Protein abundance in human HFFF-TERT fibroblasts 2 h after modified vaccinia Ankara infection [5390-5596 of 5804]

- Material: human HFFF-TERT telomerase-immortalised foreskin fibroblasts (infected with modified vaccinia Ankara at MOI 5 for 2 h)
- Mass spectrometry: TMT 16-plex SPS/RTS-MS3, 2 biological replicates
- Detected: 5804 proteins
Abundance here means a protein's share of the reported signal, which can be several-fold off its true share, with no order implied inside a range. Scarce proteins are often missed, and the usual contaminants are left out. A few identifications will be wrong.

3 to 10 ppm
gene	protein name	matched species
ABHD6	Monoacylglycerol lipase ABHD6	Homo sapiens
ACTR5	Actin-related protein 5	Homo sapiens
AGFG2	Arf-GAP domain and FG repeat-containing protein 2	Homo sapiens
AMOT	Angiomotin	Homo sapiens
ANKRD11	Ankyrin repeat domain-containing protein 11	Homo sapiens
ANKRD12	Ankyrin repeat domain-containing protein 12	Homo sapiens
ANKRD50	Ankyrin repeat domain-containing protein 50	Homo sapiens
APBB1IP	Amyloid beta A4 precursor protein-binding family B member 1-interacting protein	Homo sapiens
APOE	Apolipoprotein E	Homo sapiens
APOO	MICOS complex subunit MIC26	Homo sapiens
ARHGAP31	Rho GTPase-activating protein 31	Homo sapiens
ARL2BP	ADP-ribosylation factor-like protein 2-binding protein	Homo sapiens
ARNT	Aryl hydrocarbon receptor nuclear translocator	Homo sapiens
ATF1	Cyclic AMP-dependent transcription factor ATF-1	Homo sapiens
ATP10D	Phospholipid-transporting ATPase VD	Homo sapiens
ATP6AP2	Renin receptor	Homo sapiens
BAG4	BAG family molecular chaperone regulator 4	Homo sapiens
BARD1	BRCA1-associated RING domain protein 1	Homo sapiens
BAZ2A	Bromodomain adjacent to zinc finger domain protein 2A	Homo sapiens
BCL2L12	Bcl-2-like protein 12	Homo sapiens
BCL7B	B-cell CLL/lymphoma 7 protein family member B	Homo sapiens
BLOC1S1	Biogenesis of lysosome-related organelles complex 1 subunit 1	Homo sapiens
BTG3	Protein BTG3	Homo sapiens
C19orf25	UPF0449 protein C19orf25	Homo sapiens
C1D	Nuclear nucleic acid-binding protein C1D	Homo sapiens
C1orf122	Uncharacterized protein C1orf122	Homo sapiens
C1orf50	Uncharacterized protein C1orf50	Homo sapiens
C6orf120	UPF0669 protein C6orf120	Homo sapiens
C8orf33	UPF0488 protein C8orf33	Homo sapiens
CABLES2	CDK5 and ABL1 enzyme substrate 2	Homo sapiens
CACUL1	CDK2-associated and cullin domain-containing protein 1	Homo sapiens
CBLB	E3 ubiquitin-protein ligase CBL-B	Homo sapiens
CCDC186	Coiled-coil domain-containing protein 186	Homo sapiens
CCNB3	G2/mitotic-specific cyclin-B3	Homo sapiens
CD274	Programmed cell death 1 ligand 1	Homo sapiens
CDC20	Cell division cycle protein 20 homolog	Homo sapiens
CDS2	Phosphatidate cytidylyltransferase 2	Homo sapiens
CEBPB	CCAAT/enhancer-binding protein beta	Homo sapiens
CEP170B	Centrosomal protein of 170 kDa protein B	Homo sapiens
CERCAM	Inactive glycosyltransferase 25 family member 3	Homo sapiens
CETN3	Centrin-3	Homo sapiens
CFAP36	Cilia- and flagella-associated protein 36	Homo sapiens
CHPF2	Chondroitin sulfate glucuronyltransferase	Homo sapiens
CIZ1	Cip1-interacting zinc finger protein	Homo sapiens
CLCN7	H(+)/Cl(-) exchange transporter 7	Homo sapiens
CLEC3B	Tetranectin	Homo sapiens
CLGN	Calmegin	Homo sapiens
COG8	Conserved oligomeric Golgi complex subunit 8	Homo sapiens
CP	Ceruloplasmin	Homo sapiens
CRIP2	Cysteine-rich protein 2	Homo sapiens
CXXC1	CXXC-type zinc finger protein 1	Homo sapiens
CYBA	Cytochrome b-245 light chain	Homo sapiens
CYTH1	Cytohesin-1	Homo sapiens
DCAF6	DDB1- and CUL4-associated factor 6	Homo sapiens
DENND1A	DENN domain-containing protein 1A	Homo sapiens
DERL2	Derlin-2	Homo sapiens
DESI2	Deubiquitinase DESI2	Homo sapiens
DHX34	Probable ATP-dependent RNA helicase DHX34	Homo sapiens
DIXDC1	Dixin	Homo sapiens
DMD	Dystrophin	Homo sapiens
DNASE2	Deoxyribonuclease-2-alpha	Homo sapiens
DUSP11	RNA/RNP complex-1-interacting phosphatase	Homo sapiens
DUSP14	Dual specificity protein phosphatase 14	Homo sapiens
EFNB2	Ephrin-B2	Homo sapiens
ELF1	ETS-related transcription factor Elf-1	Homo sapiens
ELL2	RNA polymerase II elongation factor ELL2	Homo sapiens
EMC10	ER membrane protein complex subunit 10	Homo sapiens
EMSY	BRCA2-interacting transcriptional repressor EMSY	Homo sapiens
EPB41	Protein 4.1	Homo sapiens
EPHA5	Ephrin type-A receptor 5	Homo sapiens
ERCC1	DNA excision repair protein ERCC-1	Homo sapiens
EXT1	Exostosin-1	Homo sapiens
FAAP100	Fanconi anemia core complex-associated protein 100	Homo sapiens
FAM89A	Protein FAM89A	Homo sapiens
FANCD2	Fanconi anemia group D2 protein	Homo sapiens
FBXO22	F-box only protein 22	Homo sapiens
FDXR	NADPH:adrenodoxin oxidoreductase, mitochondrial	Homo sapiens
GARRE1	Granule associated Rac and RHOG effector protein 1	Homo sapiens
GGA2	ADP-ribosylation factor-binding protein GGA2	Homo sapiens
GINS1	DNA replication complex GINS protein PSF1	Homo sapiens
GLCCI1	Glucocorticoid-induced transcript 1 protein	Homo sapiens
GMEB1	Glucocorticoid modulatory element-binding protein 1	Homo sapiens
GPRIN1	G protein-regulated inducer of neurite outgrowth 1	Homo sapiens
GUF1	Translation factor GUF1, mitochondrial	Homo sapiens
GYPC	Glycophorin-C	Homo sapiens
HECTD4	Probable E3 ubiquitin-protein ligase HECTD4	Homo sapiens
HIVEP1	Zinc finger protein 40	Homo sapiens
HMG20A	High mobility group protein 20A	Homo sapiens
ITGBL1	Integrin beta-like protein 1	Homo sapiens
ITPKB	Inositol-trisphosphate 3-kinase B	Homo sapiens
JPH2	Junctophilin-2	Homo sapiens
KDM3A	Lysine-specific demethylase 3A	Homo sapiens
KIF22	Kinesin-like protein KIF22	Homo sapiens
KLHDC2	Kelch domain-containing protein 2	Homo sapiens
LDAF1	Lipid droplet assembly factor 1	Homo sapiens
LOX	Protein-lysine 6-oxidase	Homo sapiens
LPCAT3	Lysophospholipid acyltransferase 5	Homo sapiens
MAP1LC3A	Microtubule-associated protein 1 light chain 3 alpha	Homo sapiens
MAPDA	N6-Methyl-AMP deaminase	Homo sapiens
MARCHF6	E3 ubiquitin-protein ligase MARCHF6	Homo sapiens
MARF1	Meiosis regulator and mRNA stability factor 1	Homo sapiens
MAST2	Microtubule-associated serine/threonine-protein kinase 2	Homo sapiens
MAST4	Microtubule-associated serine/threonine-protein kinase 4	Homo sapiens
MED25	Mediator of RNA polymerase II transcription subunit 25	Homo sapiens
MED8	Mediator of RNA polymerase II transcription subunit 8	Homo sapiens
MEF2D	Myocyte-specific enhancer factor 2D	Homo sapiens
MGARP	Protein MGARP	Homo sapiens
MICALL2	MICAL-like protein 2	Homo sapiens
MLST8	Target of rapamycin complex subunit LST8	Homo sapiens
MOB2	MOB kinase activator 2	Homo sapiens
MOCS3	Adenylyltransferase and sulfurtransferase MOCS3	Homo sapiens
MPV17	Mitochondrial inner membrane protein Mpv17	Homo sapiens
MRGBP	MRG/MORF4L-binding protein	Homo sapiens
MRPL27	Large ribosomal subunit protein bL27m	Homo sapiens
MRPL54	Large ribosomal subunit protein mL54	Homo sapiens
MRPS18A	Large ribosomal subunit protein mL66	Homo sapiens
MSTO1	Protein misato homolog 1	Homo sapiens
MVA133R	Holliday junction resolvase	Vaccinia virus
NCOA3	Nuclear receptor coactivator 3	Homo sapiens
NDUFAF6	NADH dehydrogenase (ubiquinone) complex I, assembly factor 6	Homo sapiens
NDUFB8	NADH dehydrogenase [ubiquinone] 1 beta subcomplex subunit 8, mitochondrial	Homo sapiens
NEK4	Serine/threonine-protein kinase Nek4	Homo sapiens
NFIX	Nuclear factor 1 X-type	Homo sapiens
NFXL1	NF-X1-type zinc finger protein NFXL1	Homo sapiens
NKIRAS1	NF-kappa-B inhibitor-interacting Ras-like protein 1	Homo sapiens
NOCT	Nocturnin	Homo sapiens
NOPCHAP1	NOP protein chaperone 1	Homo sapiens
NOS1AP	Carboxyl-terminal PDZ ligand of neuronal nitric oxide synthase protein	Homo sapiens
NR2C1	Nuclear receptor subfamily 2 group C member 1	Homo sapiens
NTAQ1	Protein N-terminal glutamine amidohydrolase	Homo sapiens
P4HA3	Prolyl 4-hydroxylase subunit alpha-3	Homo sapiens
PBX2	Pre-B-cell leukemia transcription factor 2	Homo sapiens
PCGF1	Polycomb group RING finger protein 1	Homo sapiens
PDXP	Chronophin	Homo sapiens
PGAP6	Post-GPI attachment to proteins factor 6	Homo sapiens
PIK3CD	Phosphatidylinositol 4,5-bisphosphate 3-kinase catalytic subunit delta isoform	Homo sapiens
PIK3R2	Phosphatidylinositol 3-kinase regulatory subunit beta	Homo sapiens
PLEKHF1	Pleckstrin homology domain-containing family F member 1	Homo sapiens
POM121C	Nuclear envelope pore membrane protein POM 121C	Homo sapiens
PPP1R13L	RelA-associated inhibitor	Homo sapiens
PPP2R2D	Serine/threonine-protein phosphatase 2A 55 kDa regulatory subunit B delta isoform	Homo sapiens
PRAG1	Inactive tyrosine-protein kinase PRAG1	Homo sapiens
PRXL2C	Peroxiredoxin-like 2C	Homo sapiens
PSMG4	Proteasome assembly chaperone 4	Homo sapiens
PTPRJ	Receptor-type tyrosine-protein phosphatase eta	Homo sapiens
RAB11FIP2	Rab11 family-interacting protein 2	Homo sapiens
RABEPK	Rab9 effector protein with kelch motifs	Homo sapiens
RAC2	Ras-related C3 botulinum toxin substrate 2	Homo sapiens
RBMXL1	RNA binding motif protein, X-linked-like-1	Homo sapiens
REXO1	RNA exonuclease 1 homolog	Homo sapiens
RIPOR2	Rho family-interacting cell polarization regulator 2	Homo sapiens
RNASET2	Ribonuclease T2	Homo sapiens
RNF123	E3 ubiquitin-protein ligase RNF123	Homo sapiens
RPF1	Ribosome production factor 1	Homo sapiens
RPL36AL	Ribosomal protein eL42-like	Homo sapiens
RSRC1	Serine/Arginine-related protein 53	Homo sapiens
RWDD2B	RWD domain-containing protein 2B	Homo sapiens
SCO2	Protein SCO2 homolog, mitochondrial	Homo sapiens
SCOC	Short coiled-coil protein	Homo sapiens
SDHC	Succinate dehydrogenase cytochrome b560 subunit, mitochondrial	Homo sapiens
SEC22A	Vesicle-trafficking protein SEC22a	Homo sapiens
SELENOF	Selenoprotein F	Homo sapiens
SHROOM1	Protein Shroom1	Homo sapiens
SLC38A10	Solute carrier family 38 member 10	Homo sapiens
SLC4A2	Anion exchange protein 2	Homo sapiens
SMARCD3	SWI/SNF-related matrix-associated actin-dependent regulator of chromatin subfamily D member 3	Homo sapiens
SNX15	Sorting nexin-15	Homo sapiens
SOCS6	Suppressor of cytokine signaling 6	Homo sapiens
SPRY4	Protein sprouty homolog 4	Homo sapiens
SPTY2D1	Protein SPT2 homolog	Homo sapiens
SYNGR1	Synaptogyrin-1	Homo sapiens
SYTL4	Synaptotagmin-like protein 4	Homo sapiens
TADA3	Transcriptional adapter 3	Homo sapiens
TANC2	Protein TANC2	Homo sapiens
TCAF2	TRPM8 channel-associated factor 2	Homo sapiens
TENT5A	Terminal nucleotidyltransferase 5A	Homo sapiens
TGFB1	Transforming growth factor beta-1 proprotein	Homo sapiens
THEM6	Protein THEM6	Homo sapiens
TMPPE	Transmembrane protein with metallophosphoesterase domain	Homo sapiens
TMT1A	Thiol S-methyltransferase TMT1A	Homo sapiens
TOGARAM1	TOG array regulator of axonemal microtubules protein 1	Homo sapiens
TOM1L1	TOM1-like protein 1	Homo sapiens
TPST2	Protein-tyrosine sulfotransferase 2	Homo sapiens
TRABD	TraB domain-containing protein	Homo sapiens
TRAF6	TNF receptor-associated factor 6	Homo sapiens
TRIAP1	TP53-regulated inhibitor of apoptosis 1	Homo sapiens
TRIT1	tRNA dimethylallyltransferase	Homo sapiens
TRPM4	Transient receptor potential cation channel subfamily M member 4	Homo sapiens
TTC19	Tetratricopeptide repeat protein 19, mitochondrial	Homo sapiens
TTC33	Tetratricopeptide repeat protein 33	Homo sapiens
TTC39B	Tetratricopeptide repeat protein 39B	Homo sapiens
TUBAL3	Tubulin alpha chain-like 3	Homo sapiens
UBL4A	Ubiquitin-like protein 4A	Homo sapiens
UBL7	Ubiquitin-like protein 7	Homo sapiens
USP36	Ubiquitin carboxyl-terminal hydrolase 36	Homo sapiens
VPS72	Vacuolar protein sorting-associated protein 72 homolog	Homo sapiens
XPR1	Solute carrier family 53 member 1	Homo sapiens
YTHDF1	YTH domain-containing family protein 1	Homo sapiens
ZBTB8OS	Protein archease	Homo sapiens
ZC3H13	Zinc finger CCCH domain-containing protein 13	Homo sapiens
ZDHHC5	Palmitoyltransferase ZDHHC5	Homo sapiens
ZFAND1	AN1-type zinc finger protein 1	Homo sapiens
ZFP36L2	mRNA decay activator protein ZFP36L2	Homo sapiens
ZGPAT	Zinc finger CCCH-type with G patch domain-containing protein	Homo sapiens
ZNF414	Zinc finger protein 414	Homo sapiens
ZNF787	Zinc finger protein 787	Homo sapiens
ZNF845	Zinc finger protein 845	Homo sapiens